GABPB1 (ANK_REP_REGION domain-containing protein) in Gallus gallus

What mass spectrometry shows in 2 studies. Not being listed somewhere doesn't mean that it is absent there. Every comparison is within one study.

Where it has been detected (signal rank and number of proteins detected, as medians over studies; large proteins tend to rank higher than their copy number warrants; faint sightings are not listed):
* midbrain [#3800 of 5800 (1 study)]

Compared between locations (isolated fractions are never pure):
* Gallus gallus embryo cells; migrasomes (collagen) vs cell body: 2.1-fold lower (n=3)
* Gallus gallus embryo cells; migrasomes (trypsin) vs cell body: 2.5-fold lower (n=2)